# XP_020945342.1 (heterogeneous nuclear ribonucleoprotein Q isoform X3), Sus scrofa

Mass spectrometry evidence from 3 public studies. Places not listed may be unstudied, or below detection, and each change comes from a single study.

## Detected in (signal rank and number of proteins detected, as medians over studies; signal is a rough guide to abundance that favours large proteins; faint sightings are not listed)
mandibular alveolar bone; no. 260 of 400 (1 study)
skeletal muscle (thigh); no. 570 of 1700 (1 study)
maxillary alveolar bone; no. 290 of 430 (1 study)
skeletal muscle; no. 580 of 1800 (2 studies)
skeletal muscle (upper arm); no. 580 of 1600 (1 study)
triceps brachii muscle; no. 580 of 950 (1 study)
biceps femoris muscle; no. 620 of 910 (1 study)
heart; no. 1000 of 1700 (1 study)